Sus scrofa ACTR10, Actin-related protein 10 [I3LHK5]

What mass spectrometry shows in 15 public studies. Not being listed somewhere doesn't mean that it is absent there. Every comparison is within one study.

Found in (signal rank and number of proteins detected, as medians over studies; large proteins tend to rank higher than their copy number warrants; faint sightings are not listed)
  artery | no. 720 of 2100 (1 study)
  stomach pylorus | no. 1100 of 3000 (1 study)
  caudate nucleus | no. 1600 of 5100 (1 study)
  cerebral cortex | no. 1600 of 4600 (1 study)
  pituitary gland | no. 2200 of 6400 (1 study)
  pancreas | no. 2300 of 6500 (2 studies, 1700 to 2900)
  oocytes | no. 1200 of 1700 (1 study)
  lung | no. 2300 of 6100 (1 study)
  pancreatic ductal organoids | no. 2800 of 8300 (1 study)
  left ventricle | no. 2300 of 5000 (1 study)
  longissimus dorsi muscle | no. 2400 of 5100 (1 study)
  right atrium | no. 2400 of 5200 (1 study)
  left atrium | no. 2400 of 5200 (1 study)
  right ventricle | no. 2400 of 5000 (1 study)
  skeletal muscle | no. 1900 of 3000 (1 study)
  cecum | no. 2400 of 3500 (1 study)
  liver | no. 3100 of 5600 (1 study)
  endometrium | no. 3100 of 5100 (1 study)
  anterior pituitary cells | no. 3700 of 6400 (1 study)

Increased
  6 months vs 0 months old, large-body Lijiang pigs [longissimus dorsi muscle of large-body Lijiang pigs]: 2.2× (n=3)
  6 months vs 0 months old, small-body Lijiang pigs [longissimus dorsi muscle of small-body Lijiang pigs]: 1.6× (n=3)